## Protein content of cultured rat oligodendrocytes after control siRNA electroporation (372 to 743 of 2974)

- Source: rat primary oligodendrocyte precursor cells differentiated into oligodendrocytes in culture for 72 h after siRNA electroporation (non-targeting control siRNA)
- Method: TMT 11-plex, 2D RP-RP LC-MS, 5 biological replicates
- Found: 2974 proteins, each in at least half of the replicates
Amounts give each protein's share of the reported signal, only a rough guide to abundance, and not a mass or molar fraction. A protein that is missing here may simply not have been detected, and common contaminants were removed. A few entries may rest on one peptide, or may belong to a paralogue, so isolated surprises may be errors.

Ppp2r1b [Q4QQT4]: 0.059%; Pak2 [Q64303]: 0.059%; Psmd11 [F1LMZ8]: 0.059%; Cat [P04762]: 0.059%; Prep [O70196]: 0.059%; Scrn1 [Q6AY84]: 0.059%; Mapk3 [P21708]: 0.059%; Uchl1 [Q00981]: 0.059%; Eif2s1 [P68101]: 0.059%.
Capzb [Q5XI32]: 0.058%; Smc1a [Q9Z1M9]: 0.058%; Hp1bp3 [Q6P747]: 0.058%; Dnm2 [P39052]: 0.058%; Picalm [O55012]: 0.058%; Ank3 [O70511]: 0.058%; Cox4i1 [P10888]: 0.058%; Sh3glb1 [Q6AYE2]: 0.057%; Strap [Q5XIG8]: 0.057%.
Cd9 [P40241]: 0.057%; Hspa2 [P14659]: 0.057%; Ola1 [A0JPJ7]: 0.057%; Rpl8 [P62919]: 0.057%; Etfb [Q68FU3]: 0.057%; Gamt [P10868]: 0.056%; Aldh9a1 [Q9JLJ3]: 0.056%; Rps14 [P13471]: 0.056%; Gars1 [Q5I0G4]: 0.056%.
Maoa [P21396]: 0.055%; Adh5 [P12711]: 0.055%; Marcksl1 [Q9EPH2]: 0.055%; Gap43 [P07936]: 0.055%; Pdcd6ip [Q9QZA2]: 0.055%; Got1 [P13221]: 0.054%; Dnaja2 [O35824]: 0.054%; Letm1 [Q5XIN6]: 0.054%; Rab11b [O35509]: 0.053%.
Aco1 [Q63270]: 0.053%; Clta [P08081]: 0.053%; Mapre2 [Q3B8Q0]: 0.053%; Capn2 [Q07009]: 0.053%; Rpsa [P38983]: 0.053%; Suclg1 [P13086]: 0.053%; Tmem192 [Q5U1Y0]: 0.053%; Dnm1l [O35303]: 0.053%; Cdc37 [Q63692]: 0.053%.
Glo1 [Q6P7Q4]: 0.053%; Stat3 [P52631]: 0.052%; Wars1 [Q6P7B0]: 0.052%; Msn [O35763]: 0.052%; Shroom2 [Q7TP36]: 0.052%; Atp6v1e1 [Q6PCU2]: 0.052%; Gmfb [Q63228]: 0.052%; Rab1b [P10536]: 0.052%; Nedd4 [Q62940]: 0.052%.
Actr2 [Q5M7U6]: 0.052%; Dynll1 [P63170]: 0.051%; Thop1 [P24155]: 0.051%; Rab2a [P05712]: 0.051%; Acox1 [P07872]: 0.051%; Sbds [Q5RK30]: 0.051%; Rpl12 [P23358]: 0.051%; Septin5 [Q9JJM9]: 0.05%; Rpl27 [P61354]: 0.05%.
Eif3e [Q641X8]: 0.05%; Rbbp7 [Q71UF4]: 0.05%; Sars1 [Q6P799]: 0.05%; Aspa [Q9R1T5]: 0.05%; Rad23b [Q4KMA2]: 0.05%; Il1rap [Q63621]: 0.05%; Rab14 [P61107]: 0.05%; Snca [P37377]: 0.05%; Rab6a [Q9WVB1]: 0.049%.
Mag [P07722]: 0.049%; Rnpep [O09175]: 0.049%; Myo1d [Q63357]: 0.049%; Lta4h [P30349]: 0.049%; Echs1 [P14604]: 0.049%; Impdh2 [E9PU28]: 0.049%; Akr1a1 [P51635]: 0.049%; Agpat4 [Q924S1]: 0.049%; Fau [P62864]: 0.048%.
Carhsp1 [Q9WU49]: 0.048%; Eif5b [B2GUV7]: 0.048%; Aldh7a1 [Q64057]: 0.048%; Fads2 [Q9Z122]: 0.048%; Nsdhl [Q5PPL3]: 0.047%; Erp29 [P52555]: 0.047%; Map2 [P15146]: 0.047%; Mapk1 [P63086]: 0.047%; Anp32e [Q5XIE0]: 0.047%.
Skp1 [Q6PEC4]: 0.047%; Snx3 [Q5U211]: 0.047%; Sh3gl3 [O35180]: 0.047%; Llgl1 [Q8K4K5]: 0.047%; Ppp1r7 [Q5HZV9]: 0.047%; Trap1 [Q5XHZ0]: 0.046%; Mvd [Q62967]: 0.046%; Lonp1 [Q924S5]: 0.046%; Paics [P51583]: 0.046%.
Acadvl [P45953]: 0.046%; Far1 [Q66H50]: 0.046%; Ehd1 [Q641Z6]: 0.046%; Psip1 [Q812D1]: 0.046%; Cul5 [Q9JJ31]: 0.046%; Acadl [P15650]: 0.046%; Cttn [Q66HL2]: 0.046%; Otub1 [B2RYG6]: 0.045%; Ilf2 [Q7TP98]: 0.045%.
Anp32b [Q9EST6]: 0.045%; Rtn1 [Q64548]: 0.045%; Ubr4 [Q2TL32]: 0.045%; Etf1 [Q5U2Q7]: 0.045%; Slc44a1 [Q8VII6]: 0.045%; Vdac3 [Q9R1Z0]: 0.045%; Map2k1 [Q01986]: 0.045%; Aldh3a2 [P30839]: 0.045%; Manf [P0C5H9]: 0.045%.
Pdia6 [Q63081]: 0.045%; Eef1d [Q68FR9]: 0.045%; Clasp2 [Q99JD4]: 0.045%; Prpf19 [Q9JMJ4]: 0.045%; Adamts4 [Q9ESP7]: 0.045%; Uso1 [P41542]: 0.045%; Pfkp [P47860]: 0.044%; Fdft1 [Q02769]: 0.044%; Ahcyl1 [B5DFN2]: 0.044%.
Pspc1 [Q4KLH4]: 0.044%; Ccdc47 [Q5U2X6]: 0.044%; Slc25a4 [Q05962]: 0.044%; Myl6 [Q64119]: 0.044%; Opa1 [Q2TA68]: 0.044%; Sgta [O70593]: 0.044%; Sod2 [P07895]: 0.044%; Pfn2 [Q9EPC6]: 0.044%; Fubp1 [Q32PX7]: 0.044%.
Rab5a [M0RC99]: 0.044%; Atp1a1 [P06685]: 0.044%; Atp6v1c1 [Q5FVI6]: 0.044%; Lrpap1 [Q99068]: 0.043%; Nucb1 [Q63083]: 0.043%; Prkcb [P68403]: 0.043%; Idh3B [Q68FX0]: 0.043%; Nudt21 [Q4KM65]: 0.043%; Ermp1 [Q6UPR8]: 0.043%.
Map6 [Q63560]: 0.043%; Rpl19 [P84100]: 0.043%; Ywhag [P61983]: 0.042%; Rps21 [P05765]: 0.042%; Nup93 [Q66HC5]: 0.042%; Scp2 [P11915]: 0.042%; Atp6v1b2 [P62815]: 0.042%; Ruvbl1 [P60123]: 0.042%; Ddost [Q641Y0]: 0.042%.
Pitpna [P16446]: 0.042%; Hmgb2 [P52925]: 0.042%; Txnrd1 [O89049]: 0.042%; Vps29 [B2RZ78]: 0.042%; Rpl11 [P62914]: 0.042%; Dhcr24 [Q5BQE6]: 0.042%; Eml1 [Q4V8C3]: 0.041%; Smarca4 [Q8K1P7]: 0.041%; Sh3gl1 [O35964]: 0.041%.
Rps26 [P62856]: 0.041%; Aprt [P36972]: 0.041%; Glg1 [Q62638]: 0.041%; Uqcrfs1 [P20788]: 0.041%; Lrp1 [G3V928]: 0.041%; Pcna [P04961]: 0.041%; Pfkl [P30835]: 0.041%; Bpnt2 [D4AD37]: 0.041%; Dnaja1 [P63036]: 0.041%.
Top2a [P41516]: 0.04%; Dlat [P08461]: 0.04%; Cltb [P08082]: 0.04%; Nsf [Q9QUL6]: 0.04%; Psma2 [P17220]: 0.04%; Actr3 [Q4V7C7]: 0.04%; Cycs [P62898]: 0.04%; Htra1 [Q9QZK5]: 0.04%; Psma6 [P60901]: 0.04%.
Xpnpep1 [O54975]: 0.04%; Mapk8ip3 [E9PSK7]: 0.04%; Gstp1 [P04906]: 0.04%; Sgpl1 [Q8CHN6]: 0.04%; Slc25a1 [P32089]: 0.04%; Hnrnpa3 [Q6URK4]: 0.039%; Tmod2 [P70566]: 0.039%; Rpl10 [Q6PDV7]: 0.039%; Ndufs1 [Q66HF1]: 0.039%.
Hint1 [P62959]: 0.039%; Sptbn2 [Q9QWN8]: 0.039%; Uqcrc1 [Q68FY0]: 0.039%; Parp1 [P27008]: 0.039%; Apex1 [P43138]: 0.039%; Rpl24 [P83732]: 0.039%; Nme1 [Q05982]: 0.039%; Smc3 [P97690]: 0.039%; Arhgef7 [O55043]: 0.039%.
Srsf6 [G3V6S8]: 0.039%; Ykt6 [Q5EGY4]: 0.038%; Glod4 [Q5I0D1]: 0.038%; Tmpo [Q62733]: 0.038%; Septin11 [B3GNI6]: 0.038%; Ctsl [P07154]: 0.038%; Wnk1 [Q9JIH7]: 0.038%; Crmp1 [Q62950]: 0.038%; Enoph1 [Q5PPH0]: 0.038%.
Rpl30 [P62890]: 0.038%; Psmb5 [P28075]: 0.038%; Hsd17b10 [O70351]: 0.038%; Tomm70 [Q75Q39]: 0.038%; Agps [Q9EQR2]: 0.038%; Snx1 [Q99N27]: 0.038%; Cacybp [Q6AYK6]: 0.037%; Scarb2 [P27615]: 0.037%; Rps15 [P62845]: 0.037%.
Pmpca [P20069]: 0.037%; Trim2 [D3ZQG6]: 0.037%; Sec61a1 [P61621]: 0.037%; Oxct1 [B2GV06]: 0.037%; Ndufs2 [Q641Y2]: 0.036%; Ogdh [Q5XI78]: 0.036%; Coro7 [O35828]: 0.036%; Arl8b [Q66HA6]: 0.036%; Gde1 [Q9JL55]: 0.036%.
Sdha [Q920L2]: 0.036%; Dhcr7 [Q9Z2Z8]: 0.036%; Psmb7 [Q9JHW0]: 0.036%; Cndp2 [Q6Q0N1]: 0.036%; Edc4 [Q3ZAV8]: 0.036%; Cul3 [B5DF89]: 0.036%; Sccpdh [Q6AY30]: 0.036%; Mcmbp [B1H268]: 0.036%; Dnm3 [Q08877]: 0.036%.
P4ha1 [P54001]: 0.036%; Slc3a2 [Q794F9]: 0.036%; Rpl29 [P25886]: 0.035%; Rps24 [P62850]: 0.035%; Ssrp1 [Q04931]: 0.035%; Fxr1 [Q5XI81]: 0.035%; Rpl15 [P61314]: 0.035%; Blmh [P70645]: 0.035%; Aip [Q5FWY5]: 0.035%.
Hmbs [P19356]: 0.035%; Ppp6c [Q64620]: 0.034%; Nasp [Q66HD3]: 0.034%; Mat2a [P18298]: 0.034%; Arf1 [P84079]: 0.034%; Sdhb [P21913]: 0.034%; Cox5a [P11240]: 0.034%; Copg2 [D4ABY2]: 0.034%; Thrap3 [Q5M7V8]: 0.034%.
Trappc3 [Q5U1Z2]: 0.034%; Tmed10 [Q63584]: 0.034%; Arpc1b [O88656]: 0.034%; H1-0 [P43278]: 0.034%; Hnrnpdl [Q3SWU3]: 0.034%; Vac14 [Q80W92]: 0.034%; Prdx5 [Q9R063]: 0.033%; Pdha1 [P26284]: 0.033%; Nolc1 [P41777]: 0.033%.
Sh3glb2 [Q5PPJ9]: 0.033%; Rpl14 [Q63507]: 0.033%; Atp5pf [P21571]: 0.033%; Hgs [Q9JJ50]: 0.033%; Copg1 [Q4AEF8]: 0.033%; Ywhah [P68511]: 0.033%; Cyb5r3 [P20070]: 0.033%; Hadh [Q9WVK7]: 0.032%; Eif3d [Q6AYK8]: 0.032%.
Ap1b1 [P52303]: 0.032%; Ptbp1 [Q00438]: 0.032%; Sugt1 [B0BN85]: 0.032%; Gsto1 [Q9Z339]: 0.032%; Ube2v2 [Q7M767]: 0.032%; Kif2a [Q9WV63]: 0.032%; Rpl18 [P12001]: 0.032%; Ptges3 [P83868]: 0.032%; Atp1a2 [P06686]: 0.032%.
Rps6ka1 [Q63531]: 0.032%; Rab3a [P63012]: 0.032%; Dnajb11 [Q6TUG0]: 0.032%; Nit2 [Q497B0]: 0.031%; Csnk1a1 [P97633]: 0.031%; Psmd9 [Q9WTV5]: 0.031%; Pgm1 [P38652]: 0.031%; Sar1b [Q5HZY2]: 0.031%; Dync1li2 [Q62698]: 0.031%.
Pura [P86252]: 0.031%; Pkn2 [O08874]: 0.031%; Eif4h [Q5XI72]: 0.031%; Vapb [Q9Z269]: 0.031%; Ist1 [Q568Z6]: 0.031%; Clip2 [O55156]: 0.031%; Elob [P62870]: 0.031%; ES1 protein homolog, mitochondrial (P56571): 0.031%; Atad3a [Q3KRE0]: 0.031%.
Ddt [P80254]: 0.031%; Cotl1 [B0BNA5]: 0.03%; Scfd1 [Q62991]: 0.03%; Flnc [D3ZHA0]: 0.03%; Rpl36 [P39032]: 0.03%; Srsf5 [Q09167]: 0.03%; Tmed9 [Q5I0E7]: 0.03%; Cisd1 [B0K020]: 0.03%; Cask [Q62915]: 0.03%.
Psmb1 [P18421]: 0.03%; Padi2 [P20717]: 0.03%; Hdgf [Q8VHK7]: 0.03%; Crkl [Q5U2U2]: 0.03%; Cox6c2 [P11951]: 0.03%; Magoh [Q27W02]: 0.03%; Sel1l [Q80Z70]: 0.03%; Twf1 [Q5RJR2]: 0.029%; Atat1 [Q6MG11]: 0.029%.
Eif5 [Q07205]: 0.029%; Nop58 [Q9QZ86]: 0.029%; Idh3g [P41565]: 0.029%; Psma5 [P34064]: 0.029%; Abcf1 [Q6MG08]: 0.029%; Trio [F1M0Z1]: 0.029%; Timm8a [Q9WVA1]: 0.029%; Ptma [P06302]: 0.029%; Cdk18 [O35832]: 0.029%.
Usp7 [Q4VSI4]: 0.029%; Pcyox1 [Q99ML5]: 0.029%; Acsl1 [P18163]: 0.029%; Etfdh [Q6UPE1]: 0.029%; Abat [P50554]: 0.028%; Gipc1 [Q9Z254]: 0.028%; Snrpb [P17136]: 0.028%; Safb [O88453]: 0.028%; Bzw2 [Q9WTT7]: 0.028%.
Uba3 [Q99MI7]: 0.028%; Abca2 [Q9ESR9]: 0.028%; Itpa [D3ZW55]: 0.028%; Hsdl2 [Q4V8F9]: 0.028%; Clic1 [Q6MG61]: 0.028%; Myo5a [Q9QYF3]: 0.028%; Ddx46 [Q62780]: 0.028%; Msmo1 [O35532]: 0.028%; App [P08592]: 0.028%.
Snap29 [Q9Z2P6]: 0.028%; Snx5 [B1H267]: 0.028%; Anxa2 [Q07936]: 0.027%; Purb [Q68A21]: 0.027%; Aifm1 [Q9JM53]: 0.027%; Elavl1 [B5DF91]: 0.027%; Add1 [Q63028]: 0.027%; Rtn3 [Q6RJR6]: 0.027%; Acaa1a [P21775]: 0.027%.
Ap2s1 [P62744]: 0.027%; Atad1 [Q505J9]: 0.027%; Arsb [P50430]: 0.027%; Csnk2a1 [P19139]: 0.027%; Decr1 [Q64591]: 0.027%; Sec22b [Q4KM74]: 0.027%; Ppp2r2a [P36876]: 0.026%; Gmps [Q4V7C6]: 0.026%; Elp1 [Q8VHU4]: 0.026%.
Mpdz [O55164]: 0.026%; Mcam [Q9EPF2]: 0.026%; Hnrnph2 [Q6AY09]: 0.026%; Pfkm [P47858]: 0.026%; Eif3j [A0JPM9]: 0.026%; Ak3 [P29411]: 0.026%; Etfa [P13803]: 0.026%; Nmt1 [Q8K1Q0]: 0.026%; Arl3 [P37996]: 0.026%.
Naga [Q66H12]: 0.026%; Asl [P20673]: 0.026%; Arhgef2 [Q5FVC2]: 0.026%.